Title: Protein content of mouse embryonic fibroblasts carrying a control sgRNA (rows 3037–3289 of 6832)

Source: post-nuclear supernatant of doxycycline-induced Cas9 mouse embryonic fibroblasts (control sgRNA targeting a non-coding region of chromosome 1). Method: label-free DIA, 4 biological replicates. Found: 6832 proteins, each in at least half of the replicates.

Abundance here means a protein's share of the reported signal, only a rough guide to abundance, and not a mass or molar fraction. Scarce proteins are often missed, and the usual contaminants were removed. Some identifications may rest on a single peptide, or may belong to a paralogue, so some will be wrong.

Receptor-interacting serine/threonine-protein kinase 1 (Ripk1): 24 ppm; Quinone oxidoreductase-like protein 1 (Cryzl1): 24 ppm; Breakpoint cluster region protein (Bcr): 24 ppm; Protein ZNRD2 (Znrd2): 24 ppm, seen in 3 of 4; Cytochrome c oxidase copper chaperone (Cox17): 24 ppm; Thioredoxin-related transmembrane protein 4 (Tmx4): 24 ppm; Mannose-P-dolichol utilization defect 1 protein (Mpdu1): 24 ppm; Cell division cycle protein 27 homolog (Cdc27): 24 ppm; Perilipin-2 (Plin2): 24 ppm; RNA polymerase II subunit A C-terminal domain phosphatase (Ctdp1): 24 ppm; Intermembrane lipid transfer protein VPS13C (Vps13c): 24 ppm; Serine/threonine-protein kinase TAO3 (Taok3): 24 ppm; Multiple coagulation factor deficiency protein 2 homolog (Mcfd2): 24 ppm; Microtubule-associated protein RP/EB family member 3 (Mapre3): 24 ppm; Retinoblastoma-binding protein 5 (Rbbp5): 24 ppm.
Tyrosine-protein kinase receptor UFO (Axl): 24 ppm; Formin-binding protein 1-like (Fnbp1l): 24 ppm; Ufm1-specific protease 2 (Ufsp2): 24 ppm; Dual specificity tyrosine-phosphorylation-regulated kinase 1A (Dyrk1a): 24 ppm; Mitochondrial import inner membrane translocase subunit TIM16 (Pam16): 24 ppm; Exocyst complex component 1 (Exoc1): 24 ppm; Sigma non-opioid intracellular receptor 1 (Sigmar1): 24 ppm; ATPase WRNIP1 (Wrnip1): 24 ppm; Syntaxin-4 (Stx4): 24 ppm; ATP synthase F(0) complex subunit 8 (Mtatp8): 24 ppm; Signal transducing adapter molecule 2 (Stam2): 23 ppm; 3-mercaptopyruvate sulfurtransferase (Mpst): 23 ppm; Kelch-like protein 22 (Klhl22): 23 ppm; NAD-capped RNA hydrolase NUDT12 (Nudt12): 23 ppm; Polypyrimidine tract-binding protein 3 (Ptbp3): 23 ppm.
E3 ubiquitin-protein ligase UBR2 (Ubr2): 23 ppm; Serine/threonine-protein phosphatase 4 regulatory subunit 3A (Ppp4r3a): 23 ppm; Junction plakoglobin (Jup): 23 ppm; Long-chain fatty acid transport protein 3 (Slc27a3): 23 ppm; Protein polybromo-1 (Pbrm1): 23 ppm; Peptidyl-prolyl cis-trans isomerase FKBP7 (Fkbp7): 23 ppm; DNA topoisomerase 2-beta (Top2b): 23 ppm; Inositol monophosphatase 2 (Impa2): 23 ppm; Unconventional myosin-Ie (Myo1e): 23 ppm; Kinesin light chain 4 (Klc4): 23 ppm; Beta-adrenergic receptor kinase 1 (Grk2): 23 ppm; Peptidyl-prolyl cis-trans isomerase F, mitochondrial (Ppif): 23 ppm; VPS35 endosomal protein-sorting factor-like (Vps35l): 23 ppm; Protein FAM3C (Fam3c): 23 ppm; Ribosomal biogenesis protein LAS1L (Las1l): 23 ppm.
Sterol O-acyltransferase 1 (Soat1): 23 ppm; Bax inhibitor 1 (Tmbim6): 23 ppm; Sodium/hydrogen exchanger 1 (Slc9a1): 23 ppm; Vesicle transport protein SEC20 (Bnip1): 23 ppm; Arginine/serine-rich protein PNISR (Pnisr): 23 ppm; tRNA (guanine-N(7)-)-methyltransferase non-catalytic subunit WDR4 (Wdr4): 23 ppm; Syntaxin-binding protein 5 (Stxbp5): 23 ppm; TP53-binding protein 1 (Tp53bp1): 23 ppm; Coiled-coil domain-containing protein 93 (Ccdc93): 23 ppm; Conserved oligomeric Golgi complex subunit 1 (Cog1): 23 ppm; Receptor-type tyrosine-protein phosphatase alpha (Ptpra): 23 ppm; GDP-fucose protein O-fucosyltransferase 1 (Pofut1): 23 ppm; Runt-related transcription factor 3 (Runx3): 23 ppm; Beta-hexosaminidase subunit alpha (Hexa): 23 ppm; BRISC complex subunit Abraxas 2 (Abraxas2): 23 ppm.
Huntingtin (Htt): 23 ppm; Eukaryotic translation initiation factor 4 gamma 3 (Eif4g3): 23 ppm; Docking protein 1 (Dok1): 23 ppm; 1-acyl-sn-glycerol-3-phosphate acyltransferase alpha (Agpat1): 23 ppm; Protein argonaute-1 (Ago1): 23 ppm; NAD kinase 2, mitochondrial (Nadk2): 23 ppm; Interferon regulatory factor 2-binding protein 2 (Irf2bp2): 23 ppm; Rab GTPase-binding effector protein 2 (Rabep2): 23 ppm; Rho guanine nucleotide exchange factor 7 (Arhgef7): 23 ppm; Target of EGR1 protein 1 (Toe1): 23 ppm; Vacuolar protein sorting-associated protein 11 homolog (Vps11): 23 ppm; Tonsoku-like protein (Tonsl): 23 ppm; WD repeat-containing protein 26 (Wdr26): 23 ppm; Chloride channel CLIC-like protein 1 (Clcc1): 23 ppm; L-2-hydroxyglutarate dehydrogenase, mitochondrial (L2hgdh): 23 ppm.
Toll-interacting protein (Tollip): 23 ppm; Nucleolar protein 6 (Nol6): 23 ppm; Gamma-adducin (Add3): 23 ppm; Methylcrotonoyl-CoA carboxylase beta chain, mitochondrial (Mccc2): 23 ppm; Dynactin subunit 6 (Dctn6): 23 ppm; NFX1-type zinc finger-containing protein 1 (Znfx1): 23 ppm; Mediator of RNA polymerase II transcription subunit 16 (Med16): 23 ppm; Metaxin-2 (Mtx2): 23 ppm; PDZ domain-containing protein GIPC1 (Gipc1): 23 ppm; Alpha-methylacyl-CoA racemase (Amacr): 23 ppm; Carbonyl reductase [NADPH] 1 (Cbr1): 23 ppm; Cytotoxic granule associated RNA binding protein TIA1 (Tia1): 23 ppm; Nuclear transcription factor Y subunit gamma (Nfyc): 23 ppm; Ras-related protein Rab-3B (Rab3b): 23 ppm; RNA helicase aquarius (Aqr): 23 ppm.
Deoxyribose-phosphate aldolase (Dera): 23 ppm; Adrenodoxin, mitochondrial (Fdx1): 23 ppm; Vitamin K epoxide reductase complex subunit 1-like protein 1 (Vkorc1l1): 22 ppm; Endonuclease domain-containing 1 protein (Endod1): 22 ppm; Ras-related protein Rab-8B (Rab8b): 22 ppm; MMS19 nucleotide excision repair protein homolog (Mms19): 22 ppm; Protein arginine methyltransferase NDUFAF7, mitochondrial (Ndufaf7): 22 ppm; Stonin-1 (Ston1): 22 ppm; Angio-associated migratory protein (Aamp): 22 ppm; General transcription factor IIIC, polypeptide 3 (Gtf3c3): 22 ppm; Rho GTPase-activating protein 5 (Arhgap5): 22 ppm; Integrator complex subunit 12 (Ints12): 22 ppm; MORC family CW-type zinc finger protein 3 (Morc3): 22 ppm; Hydroxymethylglutaryl-CoA lyase, mitochondrial (Hmgcl): 22 ppm; tRNA (guanine(37)-N(1))-methyltransferase (Trmt5): 22 ppm.
Protein kinase C delta type (Prkcd): 22 ppm; Small ribosomal subunit protein uS14m (Mrps14): 22 ppm; Histone-lysine N-methyltransferase NSD2 (Nsd2): 22 ppm; BRO1 domain-containing protein BROX (Brox): 22 ppm; Amyloid beta precursor protein binding family B member 2 (Apbb2): 22 ppm; DnaJ homolog subfamily C member 21 (Dnajc21): 22 ppm; Terminal uridylyltransferase 7 (Tut7): 22 ppm; Protein deacetylase HDAC6 (Hdac6): 22 ppm; Enoyl-CoA hydratase domain-containing protein 2, mitochondrial (Echdc2): 22 ppm; Protein sel-1 homolog 1 (Sel1l): 22 ppm; Cyclin-dependent kinase 5 (Cdk5): 22 ppm; Ubiquitin-fold modifier 1 (Ufm1): 22 ppm; RWD domain-containing protein 4 (Rwdd4): 22 ppm; Serine/threonine-protein phosphatase 2A 65 kDa regulatory subunit A beta isoform (Ppp2r1b): 22 ppm; Complement component receptor 1-like protein (Cr1l): 22 ppm.
Leucine-rich repeat-containing protein 58 (Lrrc58): 22 ppm; 3-hydroxyisobutyrate dehydrogenase, mitochondrial (Hibadh): 22 ppm; Zinc finger CCHC domain-containing protein 8 (Zcchc8): 22 ppm; tRNA (guanine(6)-N(2))-methyltransferase THUMP3 (Thumpd3): 22 ppm; Conserved oligomeric Golgi complex subunit 5 (Cog5): 22 ppm; Bcl-2-like protein 13 (Bcl2l13): 22 ppm; Piezo-type mechanosensitive ion channel component 1 (Piezo1): 22 ppm; Bromodomain-containing protein 2 (Brd2): 22 ppm; Vacuolar protein sorting-associated protein 18 homolog (Vps18): 22 ppm; TBC1 domain family member 10A (Tbc1d10a): 22 ppm; Nuclear mitotic apparatus protein 1 (Numa1): 22 ppm; Double-stranded RNA-binding protein Staufen homolog 2 (Stau2): 22 ppm; Histone-lysine N-methyltransferase MECOM (Mecom): 22 ppm; OTU domain-containing protein 7B (Otud7b): 22 ppm; Spastin (Spast): 22 ppm.
Bone marrow stromal antigen 2 (Bst2): 22 ppm; Vacuolar fusion protein CCZ1 homolog (Ccz1): 22 ppm; E3 ubiquitin-protein ligase TRIM56 (Trim56): 22 ppm; DNA helicase B (Helb): 22 ppm; Protein Niban 1 (Niban1): 22 ppm; Synapse-associated protein 1 (Syap1): 22 ppm; Cleavage and polyadenylation specificity factor subunit 2 (Cpsf2): 22 ppm; Pericentrin (Pcnt): 22 ppm; RAS p21 protein activator 1 (Rasa1): 22 ppm; Derlin-2 (Derl2): 22 ppm; Cadherin-2 (Cdh2): 22 ppm; Kin of IRRE-like protein 1 (Kirrel1): 22 ppm; Plexin-A1 (Plxna1): 22 ppm; Solute carrier family 4 (anion exchanger), member 1, adaptor protein (Slc4a1ap): 22 ppm; Endoplasmic reticulum aminopeptidase 1 (Erap1): 22 ppm.
Unconventional myosin-IXb (Myo9b): 22 ppm; FAD-linked sulfhydryl oxidase ALR (Gfer): 22 ppm; Heparan sulfate 2-O-sulfotransferase 1 (Hs2st1): 22 ppm; Transmembrane protein 87A (Tmem87a): 22 ppm; SHC SH2 domain-binding protein 1 (Shcbp1): 21 ppm; Poliovirus receptor (Pvr): 21 ppm; Negative elongation factor B (Nelfb): 21 ppm; Sulfite oxidase, mitochondrial (Suox): 21 ppm; Transcriptional repressor protein YY1 (Yy1): 21 ppm; GPN-loop GTPase 1 (Gpn1): 21 ppm; Alpha-N-acetylglucosaminidase (Naglu): 21 ppm; Protein Wiz (Wiz): 21 ppm; E3 ubiquitin-protein ligase MARCHF5 (Marchf5): 21 ppm; WD repeat-containing protein 43 (Wdr43): 21 ppm; Paladin (Pald1): 21 ppm.
Tumor necrosis factor receptor type 1-associated DEATH domain protein (Tradd): 21 ppm; Protein numb homolog (Numb): 21 ppm; Synaptophysin-like protein 1 (Sypl1): 21 ppm; Palmitoyltransferase ZDHHC20 (Zdhhc20): 21 ppm; Transforming acidic coiled-coil-containing protein 1 (Tacc1): 21 ppm; Ras-related protein Rab-12 (Rab12): 21 ppm; Helicase-like transcription factor (Hltf): 21 ppm; NEDD8 ultimate buster 1 (Nub1): 21 ppm; Protein NEDD1 (Nedd1): 21 ppm; Enoyl-CoA delta isomerase 2 (Eci2): 21 ppm; Double-stranded RNA-specific adenosine deaminase (Adar): 21 ppm; Clathrin light chain B (Cltb): 21 ppm; Chromosome-associated kinesin KIF4 (Kif4): 21 ppm; CXXC motif containing zinc binding protein (Czib): 21 ppm; E3 ubiquitin-protein ligase RNF114 (Rnf114): 21 ppm.
Bromodomain-containing protein 3 (Brd3): 21 ppm; ER membrane protein complex subunit 10 (Emc10): 21 ppm; Nucleolar protein 10 (Nol10): 21 ppm; Gamma-tubulin complex component 3 (Tubgcp3): 21 ppm; BMS1 homolog, ribosome assembly protein (Yeast) (Bms1): 21 ppm; ATP-dependent RNA helicase DDX50 (Ddx50): 21 ppm; Biogenesis of lysosome-related organelles complex 1 subunit 2 (Bloc1s2): 21 ppm; NADH-ubiquinone oxidoreductase chain 1 (Mtnd1): 21 ppm; Atrophin-1 (Atn1): 21 ppm; Polyadenylate-binding protein-interacting protein 1 (Paip1): 21 ppm; Small ribosomal subunit protein mS31 (Mrps31): 21 ppm; Armadillo repeat-containing protein 1 (Armc1): 21 ppm; Ubiquitin carboxyl-terminal hydrolase 34 (Usp34): 21 ppm; Probable RNA polymerase II nuclear localization protein SLC7A6OS (Slc7a6os): 21 ppm; Mannose-6-phosphate isomerase (Mpi): 21 ppm.
General transcription factor IIE subunit 2 (Gtf2e2): 21 ppm; WD repeat-containing protein 46 (Wdr46): 21 ppm; Anoctamin-10 (Ano10): 21 ppm; Protein argonaute-2 (Ago2): 21 ppm; Zinc finger C3HC-type protein 1 (Zc3hc1): 21 ppm; Vacuolar protein-sorting-associated protein 25 (Vps25): 21 ppm; Serine/threonine-protein phosphatase 4 regulatory subunit 3B (Ppp4r3b): 21 ppm; Epididymis-specific alpha-mannosidase (Man2b2): 21 ppm; Gephyrin (Gphn): 21 ppm; DNA polymerase delta subunit 3 (Pold3): 21 ppm; NADH dehydrogenase [ubiquinone] 1 beta subcomplex subunit 7 (Ndufb7): 21 ppm; Transducin-like enhancer protein 3 (Tle3): 21 ppm; Metalloreductase STEAP3 (Steap3): 21 ppm; Cytochrome c oxidase subunit 7C, mitochondrial (Cox7c): 21 ppm; Ubiquitin carboxyl-terminal hydrolase MINDY-3 (Mindy3): 21 ppm.
Transmembrane protein 115 (Tmem115): 21 ppm; Histidine--tRNA ligase, mitochondrial (Hars2): 21 ppm; Pygopus 2 (Pygo2): 21 ppm; Exocyst complex component 7 (Exoc7): 21 ppm; 5'-nucleotidase domain-containing protein 1 (Nt5dc1): 21 ppm; Antiviral innate immune response effector IFIT1 (Ifit1): 21 ppm; TBC1 domain family member 10B (Tbc1d10b): 21 ppm; Testis-expressed protein 10 (Tex10): 21 ppm; PHD finger protein 3 (Phf3): 21 ppm; Transmembrane emp24 domain-containing protein 1 (Tmed1): 21 ppm; Dihydroorotate dehydrogenase (quinone), mitochondrial (Dhodh): 21 ppm; Amyloid-beta precursor protein (App): 21 ppm; Zinc finger transcription factor Trps1 (Trps1): 21 ppm; Mitochondrial peptide methionine sulfoxide reductase (Msra): 21 ppm; Serine/threonine-protein phosphatase 2A 56 kDa regulatory subunit epsilon isoform (Ppp2r5e): 21 ppm.
Vacuolar protein sorting-associated protein 4A (Vps4a): 21 ppm; WASH complex subunit 1 (Washc1): 21 ppm; Selenoprotein F (Selenof): 21 ppm; Scavenger receptor class F member 2 (Scarf2): 21 ppm; Death domain-containing membrane protein NRADD (Nradd): 21 ppm; Nuclear envelope phosphatase-regulatory subunit 1 (Cnep1r1): 21 ppm; Syntaxin-5 (Stx5): 21 ppm; Triple functional domain protein (Trio): 21 ppm; Ribonuclease P protein subunit p38 (Rpp38): 21 ppm; NADH dehydrogenase [ubiquinone] 1 alpha subcomplex assembly factor 4 (Ndufaf4): 21 ppm; Vacuole membrane protein 1 (Vmp1): 21 ppm; Kelch-like protein 9 (Klhl9): 21 ppm; Endophilin-B2 (Sh3glb2): 21 ppm; Condensin-2 complex subunit D3 (Ncapd3): 21 ppm; Threonylcarbamoyl-AMP synthase (Yrdc): 21 ppm.
Serine/threonine-protein phosphatase 2B catalytic subunit beta isoform (Ppp3cb): 21 ppm; Interferon-induced transmembrane protein 2 (Ifitm2): 21 ppm; Peptide deformylase, mitochondrial (Pdf): 21 ppm; Kelch-like ECH-associated protein 1 (Keap1): 21 ppm; NADPH:adrenodoxin oxidoreductase, mitochondrial (Fdxr): 21 ppm; Long-chain-fatty-acid--CoA ligase 4 (Acsl4): 21 ppm; Sulfhydryl oxidase 2 (Qsox2): 21 ppm; CDKN2A-interacting protein (Cdkn2aip): 21 ppm; Caspase-6 (Casp6): 20 ppm; Flotillin-2 (Flot2): 20 ppm; Protein FAM114A2 (Fam114a2): 20 ppm; U3 small nucleolar RNA-interacting protein 2 (Rrp9): 20 ppm; c-Myc-binding protein (Mycbp): 20 ppm.